Homo sapiens SARS (Serine--tRNA ligase, cytoplasmic) [Q5T5C7]

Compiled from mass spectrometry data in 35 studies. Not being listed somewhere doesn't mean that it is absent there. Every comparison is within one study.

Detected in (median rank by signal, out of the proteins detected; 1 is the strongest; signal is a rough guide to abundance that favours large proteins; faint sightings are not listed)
urothelial cells	rank 190 of 7500 (1 study)
urothelial cells (Homo sapiens with BK polyomavirus)	rank 200 of 7500 (1 study)
BT-20 cells	rank 240 of 8100 (1 study)
kidney tubular epithelial cells	rank 320 of 9200 (1 study)
renal proximal tubular epithelial cells	rank 300 of 7500 (1 study)
renal proximal tubular epithelial cells (Homo sapiens with BK polyomavirus)	rank 330 of 7500 (1 study)
GSC456 glioblastoma stem cells	rank 330 of 7000 (1 study)
brain microvascular endothelial cells	rank 330 of 4400 (2 studies, 300 to 370)
OKF6/TERT1 cells	rank 330 of 4100 (1 study)
SQ20B cells	rank 310 of 3200 (1 study)
NALM-6 cells	rank 520 of 8100 (1 study)
iPSC-derived astrocytes (Homo sapiens with JC polyomavirus)	rank 530 of 7600 (1 study)
liver microtissues	rank 260 of 1300 (1 study)
prefrontal cortex	rank 610 of 5100 (2 studies, 380 to 840)
LM2 cells	rank 740 of 7400 (1 study)
T2 cells	rank 610 of 4700 (1 study)
coronary artery smooth muscle cells	rank 540 of 3600 (2 studies, 460 to 610)
Hs 578T cells	rank 720 of 5800 (1 study)
T-ALL cells	rank 910 of 7500 (1 study)
ARPE-19 cells	rank 1100 of 8300 (1 study)
cervical squamous cell carcinoma cells	rank 1000 of 6300 (1 study)
hTERT-BJ-5ta fibroblasts	rank 650 of 2300 (1 study)
craniopharyngioma	rank 990 of 5300 (1 study)
ReN-derived astrocytes	rank 670 of 2300 (1 study)
infrarenal aorta	rank 830 of 2300 (1 study)
JSQ-3 cells	rank 1000 of 3300 (1 study)
uterine fluid	rank 910 of 2400 (1 study)
SCC61 cells	rank 1100 of 3300 (1 study)
proximal tubular epithelial cells	rank 2100 of 6400 (1 study)
K029A cells	rank 2200 of 6600 (1 study)

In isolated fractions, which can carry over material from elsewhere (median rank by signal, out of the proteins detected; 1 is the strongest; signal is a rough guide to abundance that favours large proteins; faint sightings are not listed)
fetal cortex cerebroids, cellular CHAPS-soluble fraction	rank 170 of 2700 (1 study)
brain microvascular endothelial cells, extracellular vesicles	rank 210 of 2900 (1 study)
fetal cortex cerebroids, insoluble extracellular matrix fraction	rank 390 of 2500 (1 study)
fetal cortex cerebroids, soluble ECM fraction	rank 490 of 2800 (1 study)
kidney organoids, cellular fraction	rank 660 of 4100 (1 study)
K562 cells, NP-40-soluble fraction	rank 770 of 5400 (1 study)
kidney organoids, extracellular matrix	rank 690 of 3500 (1 study)

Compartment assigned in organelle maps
cytosol	NCI-H1568 cells, NCI-H1975 cells, NCI-H2009 cells, NCI-H727 cells

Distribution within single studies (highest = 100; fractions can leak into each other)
SQ20B cells 100, JSQ-3 cells 20, SCC61 cells 16

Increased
human CRL-1620 brain cancer cells; Plasmax vs DMEM culture medium: 1.5× (n=3)
day-12 induced neurons derived from human H9 embryonic stem cells; ATG12 knockout vs wild type: 1.4× (n=3)

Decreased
infrarenal abdominal aorta tissue from human adults; aneurysm tissue without thrombus vs control aorta: 1.7× (n=5)

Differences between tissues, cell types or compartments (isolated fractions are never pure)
human SW480 colorectal cancer cells; small membrane-bound remnants vs cell lysate: 1.6× higher (n=3)
human SW620 colorectal cancer cells; small membrane-bound remnants vs cell lysate: 1.7× higher (n=3)

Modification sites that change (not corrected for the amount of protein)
S258 phosphorylation (Q5T5C7): human PANC-1 pancreatic carcinoma cells; vvDD-IL2 vaccinia virus infection vs mock: 3.8× higher (n=4)